## Glycine max EF1Bgamma2 (EF1Bgamma class glutathione S-transferase)

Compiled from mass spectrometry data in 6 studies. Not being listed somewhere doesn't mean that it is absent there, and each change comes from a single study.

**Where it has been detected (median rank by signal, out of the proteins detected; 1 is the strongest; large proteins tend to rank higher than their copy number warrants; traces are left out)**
- root [no. 66 of 5500 (1 study)]
- alternative protein food [no. 260 of 4300 (1 study)]
- leaf [no. 220 of 1800 (3 studies, 180 to 240)]
- radicle [no. 350 of 3100 (1 study)]
- leaf (Glycine max with Tetranychus urticae) [no. 290 of 840 (1 study)]

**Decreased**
- 50 mM CaCl2 vs water — radicles of germinating soybean seeds — 1.6x (n=3)